== Rattus norvegicus NADH:ubiquinone oxidoreductase subunit B2 (Adck2) [D3ZRE6] ==

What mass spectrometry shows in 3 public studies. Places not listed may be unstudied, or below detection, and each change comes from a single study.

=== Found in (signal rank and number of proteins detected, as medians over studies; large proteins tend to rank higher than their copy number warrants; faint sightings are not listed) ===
- atrial cardiomyocytes [no. 820 of 4400 (1 study)]
- glomerulus [no. 3600 of 6200 (1 study)]
- INS-1E cells [no. 6400 of 10000 (1 study)]

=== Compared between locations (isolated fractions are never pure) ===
- membrane fraction vs total lysate [Rattus norvegicus INS-1E cells]: 2-fold higher (n=3)